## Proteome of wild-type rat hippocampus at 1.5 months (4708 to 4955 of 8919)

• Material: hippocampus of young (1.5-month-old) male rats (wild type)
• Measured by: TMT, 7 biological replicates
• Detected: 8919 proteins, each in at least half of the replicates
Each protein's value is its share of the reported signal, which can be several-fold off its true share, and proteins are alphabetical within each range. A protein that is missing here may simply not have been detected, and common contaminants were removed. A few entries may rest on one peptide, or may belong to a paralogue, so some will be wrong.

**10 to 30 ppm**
{"gene": "Aar2", "name": ""}
{"gene": "Ablim3", "name": "Actin binding LIM protein family, member 3"}
{"gene": "Adora1", "name": "Adenosine receptor A1"}
{"gene": "Afap1", "name": "Actin filament-associated protein 1"}
{"gene": "Akap6", "name": "A-kinase anchor protein 6"}
{"gene": "Aldh16a1", "name": "Aldehyde dehydrogenase family 16 member A1"}
{"gene": "Alpl", "name": ""}
{"gene": "Amdhd2", "name": "N-acetylglucosamine-6-phosphate deacetylase"}
{"gene": "Anapc4", "name": "Anaphase-promoting complex subunit 4"}
{"gene": "Ankrd13a", "name": "Ankyrin repeat domain 13a"}
{"gene": "Ankrd46", "name": "Ankyrin repeat domain-containing protein 46"}
{"gene": "Apc2", "name": "APC regulator of WNT signaling pathway 2"}
{"gene": "Apoh", "name": ""}
{"gene": "Arhgef26", "name": "Rho guanine nucleotide exchange factor 26"}
{"gene": "Atf2", "name": "Cyclic AMP-dependent transcription factor ATF-2"}
{"gene": "Atpaf2", "name": "ATP synthase mitochondrial F1 complex assembly factor 2"}
{"gene": "B3gat3", "name": "Galactosylgalactosylxylosylprotein 3-beta-glucuronosyltransferase"}
{"gene": "Baalc", "name": "Brain and acute leukemia cytoplasmic protein"}
{"gene": "Banf1", "name": "Barrier-to-autointegration factor"}
{"gene": "Bbs2", "name": "BBSome complex member BBS2"}
{"gene": "Bcat2", "name": "Branched-chain-amino-acid aminotransferase, mitochondrial"}
{"gene": "Bdnf", "name": "Brain-derived neurotrophic factor"}
{"gene": "Bgn", "name": "Biglycan"}
{"gene": "C13h1orf21", "name": "Similar to human chromosome 1 open reading frame 21"}
{"gene": "C4", "name": "Complement C4"}
{"gene": "Cacfd1", "name": "Calcium channel flower homolog"}
{"gene": "Cadps", "name": ""}
{"gene": "Caskin2", "name": "Caskin-2"}
{"gene": "Castor2", "name": "Cytosolic arginine sensor for mTORC1 subunit 2"}
{"gene": "Ccdc88c", "name": "Coiled-coil domain containing 88C"}
{"gene": "Ccnyl1", "name": "Cyclin Y-like 1"}
{"gene": "Cd2ap", "name": "CD2-associated protein"}
{"gene": "Cdc27", "name": "Cell division cycle protein 27 homolog"}
{"gene": "Cdc42se2", "name": "CDC42 small effector protein 2"}
{"gene": "Cdc73", "name": "Parafibromin"}
{"gene": "Cldn10", "name": "Claudin 10"}
{"gene": "Clec16a", "name": "C-type lectin domain containing 16A"}
{"gene": "Cmc2", "name": "COX assembly mitochondrial protein"}
{"gene": "Cnn2", "name": "Calponin"}
{"gene": "Cnot10", "name": "CCR4-NOT transcription complex subunit 10"}
{"gene": "Cog5", "name": "Conserved oligomeric Golgi complex subunit 5"}
{"gene": "Cog7", "name": "Conserved oligomeric Golgi complex subunit 7"}
{"gene": "Col12a1", "name": "Collagen type XII alpha 1 chain"}
{"gene": "Cpeb2", "name": "Cytoplasmic polyadenylation element binding protein 2"}
{"gene": "Creb1", "name": "Cyclic AMP-responsive element-binding protein 1"}
{"gene": "Crppa", "name": "D-ribitol-5-phosphate cytidylyltransferase"}
{"gene": "Cybc1", "name": "Cytochrome b-245 chaperone 1"}
{"gene": "Cyp2d4", "name": "Cytochrome P450 2D4"}
{"gene": "Daglb", "name": "Diacylglycerol lipase-beta"}
{"gene": "Ddn", "name": "Dendrin"}
{"gene": "Ddo", "name": "D-aspartate oxidase"}
{"gene": "Dennd6a", "name": "DENN domain containing 6A"}
{"gene": "Derpc", "name": "Decreased expression in renal and prostate cancer protein"}
{"gene": "Dhrs11", "name": "Dehydrogenase/reductase SDR family member 11"}
{"gene": "Dhrs13", "name": ""}
{"gene": "Dock5", "name": "Dedicator of cytokinesis 5"}
{"gene": "Dpy19l1", "name": "Protein C-mannosyl-transferase DPY19L1"}
{"gene": "Dtx3", "name": ""}
{"gene": "Ece1", "name": ""}
{"gene": "Efnb1", "name": "Ephrin-B1"}
{"gene": "Efnb3", "name": "Ephrin-B3"}
{"gene": "Eif5a2", "name": "Eukaryotic translation initiation factor 5A"}
{"gene": "Elavl4", "name": "ELAV-like protein 4"}
{"gene": "Eml5", "name": "EMAP like 5"}
{"gene": "Engase", "name": "mannosyl-glycoprotein endo-beta-N-acetylglucosaminidase"}
{"gene": "Enpp2", "name": "Autotaxin"}
{"gene": "Enpp4", "name": "bis(5'-adenosyl)-triphosphatase"}
{"gene": "Entpd1", "name": "Ectonucleoside triphosphate diphosphohydrolase 1"}
{"gene": "Esco1", "name": "Esco1 protein"}
{"gene": "Fam114a1", "name": "Family with sequence similarity 114, member A1"}
{"gene": "Fam118a", "name": "Fam118a protein"}
{"gene": "Fbxo10", "name": "F-box only protein 10"}
{"gene": "Fbxo21", "name": "F-box protein 21"}
{"gene": "Fgfr2", "name": "Fibroblast growth factor receptor"}
{"gene": "Fhip2a", "name": "FHF complex subunit HOOK interacting protein 2A"}
{"gene": "Fhl2", "name": "Four and a half LIM domains protein 2"}
{"gene": "Fibcd1", "name": "Fibrinogen C domain containing 1"}
{"gene": "Fkbpl", "name": "FK506-binding protein-like"}
{"gene": "Fndc3a", "name": "Fibronectin type III domain containing 3a"}
{"gene": "Frmd8", "name": "FERM domain-containing protein 8"}
{"gene": "Fth1", "name": "Ferritin"}
{"gene": "Fv1", "name": "Friend virus susceptibility 1"}
{"gene": "Gabra3", "name": "Gamma-aminobutyric acid receptor subunit alpha-3"}
{"gene": "Galk2", "name": "N-acetylgalactosamine kinase"}
{"gene": "Garnl3", "name": "GTPase activating Rap/RanGAP domain-like 3"}
{"gene": "Gbp2", "name": "Guanylate-binding protein 2"}
{"gene": "Gemin5", "name": "Gem-associated protein 5"}
{"gene": "Ggh", "name": "Gamma-glutamyl hydrolase"}
{"gene": "Gjc2", "name": "Gap junction gamma-2 protein"}
{"gene": "Gkap1", "name": "G kinase-anchoring protein 1"}
{"gene": "Gng7", "name": "Guanine nucleotide-binding protein G(I)/G(S)/G(O) subunit gamma-7"}
{"gene": "Golt1b", "name": "Golgi transport 1B"}
{"gene": "Gpr17", "name": "Uracil nucleotide/cysteinyl leukotriene receptor"}
{"gene": "Gpr176", "name": "Probable G-protein coupled receptor 176"}
{"gene": "Gpt2", "name": "alanine transaminase"}
{"gene": "Gpx3", "name": ""}
{"gene": "Grm4", "name": "Metabotropic glutamate receptor 4"}
{"gene": "Gstm4", "name": "Glutathione S-transferase Mu 4"}
{"gene": "Gstm6", "name": ""}
{"gene": "Hax1", "name": "HCLS1-associated protein X-1"}
{"gene": "Hecw1", "name": "HECT-type E3 ubiquitin transferase"}
{"gene": "Hexim1", "name": "Protein HEXIM1"}
{"gene": "Hs2st1", "name": "Heparan sulfate 2-O-sulfotransferase 1"}
{"gene": "Htr1a", "name": "5-hydroxytryptamine receptor 1A"}
{"gene": "Ift22", "name": "Intraflagellar transport protein 22 homolog"}
{"gene": "Il6st", "name": "Interleukin 6 cytokine family signal transducer"}
{"gene": "Irak1", "name": "Interleukin-1 receptor-associated kinase 1"}
{"gene": "Jpt2", "name": "Jupiter microtubule associated homolog 2"}
{"gene": "Kank1", "name": "KN motif and ankyrin repeat domains 1"}
{"gene": "Kcnc1", "name": "Voltage-gated potassium channel KCNC1"}
{"gene": "Kcnt2", "name": "Potassium channel subfamily T member 2"}
{"gene": "Kif1c", "name": "Kinesin-like protein KIF1C"}
{"gene": "Kifc2", "name": "Kinesin-like protein"}
{"gene": "Lipe", "name": "Hormone-sensitive lipase"}
{"gene": "Lmf2", "name": "Lipase maturation factor 2"}
{"gene": "Lrfn2", "name": "Leucine-rich repeat and fibronectin type-III domain-containing protein 2"}
{"gene": "Lrrc45", "name": "LOC688318 protein"}
{"gene": "Lrrc4c", "name": "Leucine rich repeat containing 4C"}
{"gene": "Lrrn1", "name": "Leucine-rich repeat neuronal protein 1"}
{"gene": "Lrrtm4", "name": "Leucine rich repeat transmembrane neuronal 4"}
{"gene": "Lyrm9", "name": "LYR motif-containing protein 9"}
{"gene": "Maco1", "name": "Macoilin"}
{"gene": "Mad1l1", "name": "Mitotic arrest deficient 1 like 1"}
{"gene": "Magt1", "name": "Dolichyl-diphosphooligosaccharide--protein glycosyltransferase subunit MAGT1"}
{"gene": "Map3k10", "name": "Mitogen-activated protein kinase kinase kinase 10"}
{"gene": "Map3k7", "name": "Mitogen-activated protein kinase kinase kinase 7"}
{"gene": "Mapk14", "name": "Mitogen-activated protein kinase 14"}
{"gene": "Mettl26", "name": "Methyltransferase-like 26"}
{"gene": "Mkrn2", "name": "E3 ubiquitin-protein ligase makorin-2"}
{"gene": "Mrpl19", "name": "Large ribosomal subunit protein bL19m"}
{"gene": "Mrpl21", "name": "Large ribosomal subunit protein bL21m"}
{"gene": "Mrpl28", "name": "Large ribosomal subunit protein bL28m"}
{"gene": "Mrpl48", "name": "Mitochondrial ribosomal protein L48"}
{"gene": "Mrpl49", "name": "Large ribosomal subunit protein mL49"}
{"gene": "Mrpl55", "name": "Mitochondrial ribosomal protein L55"}
{"gene": "Mtm1", "name": "Myotubularin"}
{"gene": "Mtmr3", "name": "Phosphatidylinositol-3,5-bisphosphate 3-phosphatase MTMR3"}
{"gene": "Mto1", "name": "5-taurinomethyluridine-[tRNA] synthase subunit MTO1, mitochondrial"}
{"gene": "Nckap1l", "name": "NCK associated protein 1 like"}
{"gene": "Nes", "name": ""}
{"gene": "Nfkb1", "name": "Nuclear factor NF-kappa-B p105 subunit"}
{"gene": "Nop16", "name": "Nucleolar protein 16"}
{"gene": "Notch2", "name": "Neurogenic locus notch homolog protein 2"}
{"gene": "Nsg2", "name": "Neuronal vesicle trafficking-associated protein 2"}
{"gene": "Nt5dc2", "name": "5'-nucleotidase domain-containing protein 2"}
{"gene": "Nudt12", "name": "NAD-capped RNA hydrolase NUDT12"}
{"gene": "Nudt16l1", "name": "Tudor-interacting repair regulator protein"}
{"gene": "Nup50", "name": "Nuclear pore complex protein Nup50"}
{"gene": "Nup85", "name": "Nuclear pore complex protein Nup85"}
{"gene": "Ogfr", "name": "Ogfr protein"}
{"gene": "Olfm3", "name": "Noelin-3"}
{"gene": "Pag1", "name": ""}
{"gene": "Pald1", "name": "Paladin"}
{"gene": "Panx2", "name": "Pannexin-2"}
{"gene": "Pbrm1", "name": "Polybromo 1"}
{"gene": "Pcdhga6", "name": ""}
{"gene": "Pcdhgb6", "name": ""}
{"gene": "Pcp4l1", "name": ""}
{"gene": "Pex11b", "name": "Peroxisomal biogenesis factor 11 beta"}
{"gene": "Pex6", "name": "Peroxisomal ATPase PEX6"}
{"gene": "Pja1", "name": ""}
{"gene": "Pla2g7", "name": ""}
{"gene": "Plekhb1", "name": ""}
{"gene": "Poglut1", "name": "Protein O-glucosyltransferase 1"}
{"gene": "Polr1c", "name": ""}
{"gene": "Polr3a", "name": "DNA-directed RNA polymerase subunit"}
{"gene": "Ppil4", "name": "Peptidyl-prolyl cis-trans isomerase"}
{"gene": "Ppp1r10", "name": ""}
{"gene": "Ppp2r2c", "name": "Serine/threonine-protein phosphatase 2A 55 kDa regulatory subunit B gamma isoform"}
{"gene": "Ppp4r2", "name": "Protein phosphatase 4, regulatory subunit 2"}
{"gene": "Prcc", "name": "Proline rich mitotic checkpoint control factor"}
{"gene": "Prkab1", "name": "5'-AMP-activated protein kinase subunit beta-1"}
{"gene": "Psme3ip1", "name": "NEFA-interacting nuclear protein NIP30"}
{"gene": "Psmg1", "name": "Proteasome assembly chaperone 1"}
{"gene": "Ptprt", "name": "protein-tyrosine-phosphatase"}
{"gene": "Purb", "name": ""}
{"gene": "Qtrt1", "name": "Queuine tRNA-ribosyltransferase catalytic subunit 1"}
{"gene": "Rabl2", "name": "RAB, member of RAS oncogene family like 2"}
{"gene": "Raver1", "name": "Ribonucleoprotein PTB-binding 1"}
{"gene": "Reep3", "name": "Receptor expression-enhancing protein"}
{"gene": "Rer1", "name": "Protein RER1"}
{"gene": "RGD1559962", "name": ""}
{"gene": "Rgs3", "name": "Regulator of G-protein signaling 3"}
{"gene": "Rnasel", "name": "Ribonuclease L"}
{"gene": "Rpl22l1", "name": ""}
{"gene": "Rprd1a", "name": "Regulation of nuclear pre-mRNA domain-containing protein 1A"}
{"gene": "Rtn4r", "name": "Reticulon-4 receptor"}
{"gene": "S100a4", "name": "Protein S100-A4"}
{"gene": "S100a6", "name": "Protein S100-A6"}
{"gene": "Safb2", "name": "Scaffold attachment factor B2"}
{"gene": "Sag", "name": "S-arrestin"}
{"gene": "Scamp4", "name": ""}
{"gene": "Scoc", "name": "Short coiled-coil protein"}
{"gene": "Sec23b", "name": "Protein transport protein SEC23"}
{"gene": "Sec24d", "name": "SEC24 homolog D, COPII coat complex component"}
{"gene": "Septin5", "name": "Septin 5"}
{"gene": "Serinc3", "name": "Serine incorporator 3"}
{"gene": "Sez6", "name": "Seizure related 6 homolog"}
{"gene": "Slc24a3", "name": "Sodium/potassium/calcium exchanger 3"}
{"gene": "Slc25a14", "name": "Brain mitochondrial carrier protein-1"}
{"gene": "Slc25a29", "name": "Mitochondrial basic amino acids transporter"}
{"gene": "Slc27a3", "name": "long-chain-fatty-acid--CoA ligase"}
{"gene": "Slc39a6", "name": "Zinc transporter ZIP6"}
{"gene": "Slc43a2", "name": "Large neutral amino acids transporter small subunit 4"}
{"gene": "Slc7a2", "name": "Cationic amino acid transporter 2"}
{"gene": "Slitrk1", "name": "SLIT and NTRK-like family, member 1"}
{"gene": "Slitrk3", "name": "SLIT and NTRK-like family, member 3"}
{"gene": "Smchd1", "name": "Structural maintenance of chromosomes flexible hinge domain containing 1"}
{"gene": "Smndc1", "name": "Survival of motor neuron-related-splicing factor 30"}
{"gene": "Snrpd1", "name": ""}
{"gene": "Snrpe", "name": "Small nuclear ribonucleoprotein E"}
{"gene": "Snx25", "name": "Sorting nexin 25"}
{"gene": "Snx29", "name": "Sorting nexin 29"}
{"gene": "Sptlc2", "name": "Serine palmitoyltransferase 2"}
{"gene": "Srd5a3", "name": "Polyprenal reductase"}
{"gene": "Sstr2", "name": "Somatostatin receptor type 2"}
{"gene": "Stk38", "name": "non-specific serine/threonine protein kinase"}
{"gene": "Stpg3", "name": "Sperm-tail PG-rich repeat containing 3"}
{"gene": "Sun1", "name": "Sad1 and UNC84 domain containing 1"}
{"gene": "Tafa5", "name": "Chemokine-like protein TAFA-5"}
{"gene": "Tango2", "name": "Transport and golgi organization 2 homolog"}
{"gene": "Tbc1d4", "name": "TBC1 domain family member 4"}
{"gene": "Tdrd9", "name": "ATP-dependent RNA helicase TDRD9"}
{"gene": "Tfip11", "name": "Tuftelin-interacting protein 11"}
{"gene": "Tle1", "name": "TLE family member 1, transcriptional corepressor"}
{"gene": "Tmem120a", "name": "Transmembrane protein 120A"}
{"gene": "Tmem126a", "name": "Transmembrane protein 126A"}
{"gene": "Tmem214", "name": "Transmembrane protein 214"}
{"gene": "Tmem245", "name": "Transmembrane protein 245"}
{"gene": "Tnks2", "name": "Tankyrase 2"}
{"gene": "Trpc4", "name": "Short transient receptor potential channel 4"}
{"gene": "Tusc2", "name": "Tumor suppressor 2, mitochondrial calcium regulator"}
{"gene": "Ube2g1", "name": "Ubiquitin-conjugating enzyme E2 G1"}
{"gene": "Ubl3", "name": "Ubiquitin-like protein 3"}
{"gene": "Ubl7", "name": "Ubiquitin-like protein 7"}
{"gene": "Ulk1", "name": "Serine/threonine-protein kinase"}
{"gene": "Upp1", "name": "Uridine phosphorylase"}
{"gene": "Usp39", "name": "Ubiquitin carboxyl-terminal hydrolase 39"}
{"gene": "Usp54", "name": "ubiquitinyl hydrolase 1"}
{"gene": "Vars2", "name": ""}
{"gene": "Vezt", "name": "Vezatin"}
{"gene": "Vwa1", "name": "von Willebrand factor A domain-containing protein 1"}
{"gene": "Xab2", "name": "Pre-mRNA-splicing factor SYF1"}
{"gene": "Yes1", "name": ""}
{"gene": "Ythdc2", "name": ""}
{"gene": "Zbed5", "name": "Zinc finger BED-type containing 5"}
{"gene": "Zc3h18", "name": "Zinc finger CCCH domain-containing protein 18"}
{"gene": "Zc3hc1", "name": ""}